Title: 3-Sulfocatechol

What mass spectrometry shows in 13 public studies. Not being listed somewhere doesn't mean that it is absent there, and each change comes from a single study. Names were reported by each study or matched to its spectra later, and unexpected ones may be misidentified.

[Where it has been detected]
blood plasma (Homo sapiens): 4 studies
blood plasma (Mus musculus): 2 studies
spleen (Mus musculus): 2 studies
blood serum (Mus musculus): 2 studies
feces (Homo sapiens): 1 study
blood serum (Homo sapiens): 1 study
blood (Homo sapiens): 1 study
red blood cells (Homo sapiens): 1 study
red blood cells (Mus musculus): 1 study
feces (Mus musculus): 1 study
heart (Mus musculus): 1 study
duodenum (Mus musculus): 1 study
colon (Mus musculus): 1 study
liver (Mus musculus): 1 study

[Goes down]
8 Gy irradiation vs not irradiated, iron-loaded, in blood plasma of mice: 3.1× (n=5)
Berkeley sickle cell model vs wild type, in liver of aged mice vs liver of aged C57BL/6 mice: 5× (n=8)
8 Gy irradiation vs not irradiated, after saline infusion, in red blood cells of mice: 2.3× (n=4)
8 Gy irradiation vs not irradiated, after iron dextran infusion, in red blood cells of mice: 3.4× (n=5)
8 Gy irradiation vs not irradiated, both saline-infused, in spleen of mice: 2.1× (n=4)
11 Gy irradiation vs not irradiated, both saline-infused, in spleen of mice: 1.6× (n=4)
8 Gy irradiation vs not irradiated, both iron-infused, in spleen of mice: 3× (n=5)
11 Gy irradiation vs not irradiated, both iron-infused, in spleen of mice: 5.4× (n=5)